Klebsiella pneumoniae lolA Outer-membrane lipoprotein carrier protein

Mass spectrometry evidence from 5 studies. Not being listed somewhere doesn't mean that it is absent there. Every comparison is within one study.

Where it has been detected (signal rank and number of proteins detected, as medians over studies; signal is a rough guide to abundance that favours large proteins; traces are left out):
• cultured cells: #730 of 1700 (5 studies, 580 to 970)

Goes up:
• resistant vs sensitive strain, both grown with 5.8 µmol/L PaDBS1R1, in PaDBS1R1-resistant Klebsiella pneumoniae grown in LB medium vs PaDBS1R1-sensitive Klebsiella pneumoniae grown in LB medium: 3× (n=3)

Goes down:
• PaDBS1R1 (5.8 µmol/L) vs untreated, in sensitive strain, in PaDBS1R1-sensitive Klebsiella pneumoniae grown in LB medium: 2.8× (n=3)